# rsf-1 (Ras association domain-containing protein 1 homolog), Caenorhabditis elegans

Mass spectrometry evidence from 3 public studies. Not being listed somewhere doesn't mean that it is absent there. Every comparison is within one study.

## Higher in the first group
* insoluble protein aggregates from Caenorhabditis elegans | day 6 vs day 0, wild type | 2.1-fold (n=3)
* whole adult Caenorhabditis elegans worms fed E. coli HT115 | tif-1A RNAi vs control RNAi at adult day 12 | quantified only in tif-1A day 12 (n=5)

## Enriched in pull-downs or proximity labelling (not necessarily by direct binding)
* streptavidin pull-downs of biotinylated proteins from whole Caenorhabditis elegans animals | DAF-16::TurboID pull-down vs control line pull-down, wild-type background | quantified only in DAF-16 wild type (n=3)
* streptavidin pull-downs of biotinylated proteins from whole Caenorhabditis elegans animals | DAF-16::TurboID pull-down in daf-2(e1370) vs control line pull-down | quantified only in DAF-16 daf-2 (n=3)